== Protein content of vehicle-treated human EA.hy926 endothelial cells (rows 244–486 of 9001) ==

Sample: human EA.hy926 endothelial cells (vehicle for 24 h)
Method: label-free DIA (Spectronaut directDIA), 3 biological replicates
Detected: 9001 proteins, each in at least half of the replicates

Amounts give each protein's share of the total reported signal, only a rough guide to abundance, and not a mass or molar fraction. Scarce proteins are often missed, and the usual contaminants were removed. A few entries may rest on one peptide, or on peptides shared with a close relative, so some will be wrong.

SUMO3 (Small ubiquitin-related modifier 3); 0.069%
PGK1 (Phosphoglycerate kinase 1); 0.068%
ERO1A (ERO1-like protein alpha); 0.068%
DDOST (Dolichyl-diphosphooligosaccharide--protein glycosyltransferase 48 kDa subunit); 0.067%
RECQL (ATP-dependent DNA helicase Q1); 0.067%
GDI2 (Rab GDP dissociation inhibitor beta); 0.067%
VAT1 (Synaptic vesicle membrane protein VAT-1 homolog); 0.067%
RPS10 (Small ribosomal subunit protein eS10); 0.067%
CCT6A (T-complex protein 1 subunit zeta); 0.066%
DHX9 (ATP-dependent RNA helicase A); 0.066%
PGD (6-phosphogluconate dehydrogenase, decarboxylating); 0.066%
CYB5R3 (NADH-cytochrome b5 reductase 3); 0.066%
APRT (Adenine phosphoribosyltransferase); 0.065%
B3KNG6 (cDNA FLJ14554 fis, clone NT2RM2001839, highly similar to Calumenin); 0.064%
RUVBL1 (RuvB-like 1); 0.064%
LRPPRC (Leucine rich pentatricopeptide repeat containing); 0.064%
TUBB4A (Tubulin beta-4A chain); 0.064%
YWHAZ (14-3-3 protein zeta/delta); 0.064%
RPS15A (Small ribosomal subunit protein uS8); 0.064%
NARS1 (Asparagine--tRNA ligase, cytoplasmic); 0.064%
TMPO (Lamina-associated polypeptide 2, isoforms beta/gamma); 0.064%
RPL9 (Large ribosomal subunit protein uL6); 0.064%
ITGA5 (Integrin alpha-5); 0.064%
YWHAQ (14-3-3 protein theta); 0.063%
Q59EF6 (Calpain-2 catalytic subunit); 0.063%
APEX1 (DNA repair nuclease/redox regulator APEX1); 0.063%
CTSD (Cathepsin D); 0.062%
H2BC14 (Histone H2B type 1-M); 0.062%
ALCAM (CD166 antigen); 0.062%
SRSF1 (Serine/arginine-rich splicing factor 1); 0.062%
PRPF19 (Pre-mRNA-processing factor 19); 0.062%
RAB11B (Ras-related protein Rab-11B); 0.061%
RAB2A (Ras-related protein Rab-2A); 0.061%
EDIL3 (EGF-like repeat and discoidin I-like domain-containing protein 3); 0.061%
ALDH7A1 (Alpha-aminoadipic semialdehyde dehydrogenase); 0.061%
MCM3 (DNA replication licensing factor MCM3); 0.061%
SEC22B (Vesicle-trafficking protein SEC22b); 0.061%
RPL8 (Large ribosomal subunit protein uL2); 0.061%
TFRC (Transferrin receptor protein 1); 0.06%
HADHA (Trifunctional enzyme subunit alpha, mitochondrial); 0.06%
RAB5C (Ras-related protein Rab-5C); 0.06%
SEC61B (Protein transport protein Sec61 subunit beta); 0.06%
A0A140VK07 (Testicular secretory protein Li 7); 0.059%
HSPA1A/HSPA1B (Heat shock 70 kDa protein 1A); 0.059%
YBX1 (Y-box-binding protein 1); 0.059%
RPS3A (Small ribosomal subunit protein eS1); 0.058%
SYNCRIP (Heterogeneous nuclear ribonucleoprotein Q); 0.058%
MARCKS (Myristoylated alanine-rich C-kinase substrate); 0.058%
HADHB (Trifunctional enzyme subunit beta, mitochondrial); 0.058%
STMN1 (Stathmin); 0.058%
TMX1 (Thioredoxin-related transmembrane protein 1); 0.058%
LOC401317 (LOC401317); 0.058%
MYL6B (Myosin light chain 6B); 0.057%
LAMB1 (Laminin subunit beta-1); 0.057%
MYDGF (Myeloid-derived growth factor); 0.057%
DYNC2H1 (Cytoplasmic dynein 2 heavy chain 1); 0.057%
TKT (Transketolase); 0.056%
HNRNPA0 (Heterogeneous nuclear ribonucleoprotein A0); 0.056%
HYOU1 (Hypoxia up-regulated protein 1); 0.056%
SRSF3 (Serine/arginine-rich splicing factor 3); 0.056%
AHSA1 (Activator of 90 kDa heat shock protein ATPase homolog 1); 0.056%
HNRNPA3 (Heterogeneous nuclear ribonucleoprotein A3); 0.055%
EIF2S1 (Eukaryotic translation initiation factor 2 subunit 1); 0.055%
CCT7 (T-complex protein 1 subunit eta); 0.055%
DHX15 (ATP-dependent RNA helicase DHX15); 0.055%
UGP2 (UTP--glucose-1-phosphate uridylyltransferase); 0.054%
SNU13 (NHP2-like protein 1); 0.054%
ACSL4 (Long-chain-fatty-acid--CoA ligase 4); 0.054%
PRDX4 (Peroxiredoxin-4); 0.054%
TMEM43 (Transmembrane protein 43); 0.054%
GMPS (GMP synthase [glutamine-hydrolyzing]); 0.054%
ACLY (ATP-citrate synthase); 0.054%
PSMA6 (Proteasome subunit alpha type-6); 0.054%
ARPC4 (Actin-related protein 2/3 complex subunit 4); 0.054%
PSMC2 (26S proteasome regulatory subunit 7); 0.053%
TMEM123 (Porimin); 0.053%
RPL32 (Large ribosomal subunit protein eL32); 0.053%
KARS1 (Lysine--tRNA ligase); 0.053%
COX4I1 (Cytochrome c oxidase subunit 4 isoform 1, mitochondrial); 0.053%
NAP1L4 (Nucleosome assembly protein 1-like 4); 0.053%
MGST2 (Microsomal glutathione S-transferase 2); 0.053%
FASN (Fatty acid synthase); 0.053%
RRBP1 (p180/ribosome receptor); 0.053%
ARCN1 (Coatomer subunit delta); 0.053%
LMNB2 (Lamin-B2); 0.053%
MAT2A (S-adenosylmethionine synthase isoform type-2); 0.053%
NPEPPS (Puromycin-sensitive aminopeptidase); 0.053%
CMC1 (COX assembly mitochondrial protein homolog); 0.052%
CALD1 (Caldesmon); 0.052%
RTN4 (Reticulon-4); 0.052%
IPO7 (Importin-7); 0.052%
EIF2S3 (Eukaryotic translation initiation factor 2 subunit 3); 0.052%
HSD17B12 (Very-long-chain 3-oxoacyl-CoA reductase); 0.052%
PRPF8 (Pre-mRNA-processing-splicing factor 8); 0.052%
CTNNA1 (Catenin alpha-1); 0.052%
RPL24 (Large ribosomal subunit protein eL24); 0.052%
NUDC (Nuclear migration protein nudC); 0.051%
PRDX3 (Thioredoxin-dependent peroxide reductase, mitochondrial); 0.051%
PSMD3 (26S proteasome non-ATPase regulatory subunit 3); 0.051%
CSE1L (Exportin-2); 0.051%
PSMC3 (26S proteasome regulatory subunit 6A); 0.051%
SNRPA1 (U2 small nuclear ribonucleoprotein A'); 0.051%
ARL8B (ADP-ribosylation factor-like protein 8B); 0.051%
OLA1 (Obg-like ATPase 1); 0.051%
NOP56 (Nucleolar protein 56); 0.05%
GPI (Glucose-6-phosphate isomerase); 0.05%
NONO (Non-POU domain-containing octamer-binding protein); 0.05%
CAND1 (Cullin-associated NEDD8-dissociated protein 1); 0.05%
EEF1B2 (Elongation factor 1-beta); 0.05%
SERPINE1 (Plasminogen activator inhibitor 1); 0.049%
IMPDH (Inosine-5'-monophosphate dehydrogenase); 0.049%
RAB6A (RAB6A protein); 0.049%
CCT8 (T-complex protein 1 subunit theta); 0.049%
SNRNP200 (U5 small nuclear ribonucleoprotein 200 kDa helicase); 0.049%
GPAT3 (Glycerol-3-phosphate acyltransferase 3); 0.049%
HEXB (Beta-hexosaminidase); 0.049%
RPL38 (Large ribosomal subunit protein eL38); 0.049%
THBS1 (Thrombospondin-1); 0.049%
RPS20 (Small ribosomal subunit protein uS10); 0.049%
SDCBP (Syndecan binding protein); 0.049%
UBA1 (Ubiquitin-like modifier-activating enzyme 1); 0.048%
CCT5 (T-complex protein 1 subunit epsilon); 0.048%
PODXL (Podocalyxin); 0.048%
MAP4 (Microtubule-associated protein); 0.048%
RPL29 (Large ribosomal subunit protein eL29); 0.048%
DDX1 (ATP-dependent RNA helicase DDX1); 0.048%
SAR1A (Small COPII coat GTPase SAR1A); 0.048%
HSD17B4 (Peroxisomal multifunctional enzyme type 2); 0.048%
SCP2 (Sterol carrier protein 2); 0.048%
MCM2 (DNA replication licensing factor MCM2); 0.048%
HSPB1 (Heat shock protein beta-1); 0.048%
YBX3 (Y-box-binding protein 3); 0.048%
TMED9 (Transmembrane emp24 domain-containing protein 9); 0.047%
B4DLN1 (cDNA FLJ60124, highly similar to Mitochondrial dicarboxylate carrier); 0.047%
PSMD14 (26S proteasome non-ATPase regulatory subunit 14); 0.047%
DNM1L (Dynamin-1-like protein); 0.047%
DDX46 (RNA helicase); 0.047%
EIF5 (Eukaryotic translation initiation factor 5); 0.047%
ARHGDIA (Rho GDP-dissociation inhibitor 1); 0.047%
RPL5 (Large ribosomal subunit protein uL18); 0.047%
HMGB1 (High mobility group protein B1); 0.046%
PSAP (Prosaposin); 0.046%
EIF4H (Eukaryotic translation initiation factor 4H); 0.046%
SSR1 (Translocon-associated protein subunit alpha); 0.046%
ACOT7 (Cytosolic acyl coenzyme A thioester hydrolase); 0.046%
CALM1/CALM2/CALM3 (Calmodulin-1); 0.046%
OAT (Ornithine aminotransferase, mitochondrial); 0.046%
RPL3 (Large ribosomal subunit protein uL3); 0.046%
SF3A3 (Splicing factor 3A subunit 3); 0.046%
PSME2 (Proteasome activator complex subunit 2); 0.046%
HNRNPUL2 (Heterogeneous nuclear ribonucleoprotein U-like protein 2); 0.046%
PABPC4 (Polyadenylate-binding protein); 0.045%
EIF3E (Eukaryotic translation initiation factor 3 subunit E); 0.045%
EIF3F (Eukaryotic translation initiation factor 3 subunit F); 0.045%
ERP29 (Endoplasmic reticulum resident protein 29); 0.045%
PNP (Purine nucleoside phosphorylase); 0.045%
TXNL1 (Thioredoxin-like protein 1); 0.045%
U2AF2 (Splicing factor U2AF 65 kDa subunit); 0.045%
STRAP (Serine-threonine kinase receptor-associated protein); 0.045%
ARL1 (ADP-ribosylation factor-like protein 1); 0.045%
AK1 (Adenylate kinase isoenzyme 1); 0.045%
FAM120A (Constitutive coactivator of PPAR-gamma-like protein 1); 0.044%
SUCLG2 (Succinate--CoA ligase [GDP-forming] subunit beta, mitochondrial); 0.044%
EIF3A (Eukaryotic translation initiation factor 3 subunit A); 0.044%
CDC37 (Hsp90 co-chaperone Cdc37); 0.044%
HSPH1 (Heat shock protein 105 kDa); 0.044%
PLD3 (5'-3' exonuclease PLD3); 0.044%
PSME1 (Proteasome activator complex subunit 1); 0.044%
VCL (Vinculin); 0.044%
BUB3 (Mitotic checkpoint protein BUB3); 0.044%
DLST (Dihydrolipoyllysine-residue succinyltransferase component of 2-oxoglutarate dehydrogenase complex, mitochondrial); 0.044%
ANPEP (Aminopeptidase N); 0.044%
ERP44 (Endoplasmic reticulum resident protein 44); 0.044%
RTCB (RNA-splicing ligase RtcB homolog); 0.044%
SRRM2 (Serine/arginine repetitive matrix protein 2); 0.044%
NOS3 (Nitric oxide synthase 3); 0.044%
EIF3B (Eukaryotic translation initiation factor 3 subunit B); 0.043%
U2AF1 (Splicing factor U2AF 35 kDa subunit); 0.043%
TOP2B (DNA topoisomerase 2-beta); 0.043%
DDX21 (Nucleolar RNA helicase 2); 0.043%
ATP2A2 (Sarcoplasmic/endoplasmic reticulum calcium ATPase 2); 0.043%
CLIC1 (Chloride intracellular channel protein 1); 0.043%
NPM1 (Nucleophosmin); 0.043%
PHGDH (D-3-phosphoglycerate dehydrogenase); 0.043%
PTBP2 (Polypyrimidine tract-binding protein 2); 0.043%
IARS1 (Isoleucine--tRNA ligase, cytoplasmic); 0.043%
ETFB (Electron transfer flavoprotein subunit beta); 0.043%
CBR1 (Carbonyl reductase [NADPH] 1); 0.043%
NUP93 (Nuclear pore complex protein Nup93); 0.043%
RSL1D1 (Ribosomal L1 domain-containing protein 1); 0.043%
NSFL1C (NSFL1 cofactor p47); 0.043%
PSMB1 (Proteasome subunit beta type-1); 0.042%
COPG1 (Coatomer subunit gamma-1); 0.042%
SSBP1 (Single-stranded DNA-binding protein, mitochondrial); 0.042%
MCM4 (DNA replication licensing factor MCM4); 0.042%
TARS1 (Threonine--tRNA ligase 1, cytoplasmic); 0.042%
PECAM1 (Platelet endothelial cell adhesion molecule); 0.042%
MCM7 (DNA replication licensing factor MCM7); 0.042%
ECE1 (Endothelin-converting enzyme 1); 0.042%
MAT2B (Methionine adenosyltransferase 2 subunit beta); 0.042%
PGRMC1 (Membrane-associated progesterone receptor component 1); 0.042%
XRCC5 (X-ray repair cross-complementing protein 5); 0.042%
CPNE1 (Copine-1); 0.042%
SEC11A (Signal peptidase complex catalytic subunit SEC11A); 0.042%
UBA2 (SUMO-activating enzyme subunit 2); 0.042%
CAPRIN1 (Caprin-1); 0.041%
PRXL2A (Peroxiredoxin-like 2A); 0.041%
PSMA3 (Proteasome subunit alpha type-3); 0.041%
RPL10 (Large ribosomal subunit protein uL16); 0.041%
PSMD11 (26S proteasome non-ATPase regulatory subunit 11); 0.041%
PPP2R1A (Protein phosphatase 2 scaffold subunit Aalpha); 0.041%
RANGAP1 (Ran GTPase-activating protein 1); 0.041%
KIF5B (Kinesin-1 heavy chain); 0.041%
YWHAH (14-3-3 protein eta); 0.041%
MAP1B (Microtubule-associated protein 1B); 0.041%
H2AC11/H2AC20/H2AC18/… (Histone H2A type 1); 0.041%
ABCE1 (ATP-binding cassette sub-family E member 1); 0.041%
STOM (Stomatin); 0.041%
DDX23 (Probable ATP-dependent RNA helicase DDX23); 0.041%
UAP1 (UDP-N-acetylhexosamine pyrophosphorylase); 0.041%
SSRP1 (FACT complex subunit SSRP1); 0.041%
ACAA2 (3-ketoacyl-CoA thiolase, mitochondrial); 0.041%
IGF2BP3 (Insulin-like growth factor 2 mRNA-binding protein 3); 0.04%
SH3BGRL3 (SH3 domain-binding glutamic acid-rich-like protein 3); 0.04%
DCAF11 (DDB1- and CUL4-associated factor 11); 0.04%
DARS1 (Aspartate--tRNA ligase, cytoplasmic); 0.04%
NUDT21 (Cleavage and polyadenylation specificity factor subunit 5); 0.04%
PABPN1 (Polyadenylate-binding protein 2); 0.04%
PEBP1 (Phosphatidylethanolamine-binding protein 1); 0.04%
ARHGDIB (Rho GDP-dissociation inhibitor 2); 0.04%
KTN1 (Kinectin); 0.04%
EIF3D (Eukaryotic translation initiation factor 3 subunit D); 0.04%
MTCH2 (Mitochondrial carrier homolog 2); 0.04%
PLIN3 (Perilipin-3); 0.04%
CAPZB (F-actin-capping protein subunit beta); 0.04%
PSMA7 (Proteasome subunit alpha type-7); 0.04%
EIF3K (Eukaryotic translation initiation factor 3 subunit K); 0.04%
NOP58 (Nucleolar protein 58); 0.039%
MAPRE1 (Microtubule-associated protein RP/EB family member 1); 0.039%
SAFB (Scaffold attachment factor B1); 0.039%
SRP9 (Signal recognition particle 9 kDa protein); 0.039%
ATP6V0D1 (V-type proton ATPase subunit d 1); 0.039%
DEK (Protein DEK); 0.039%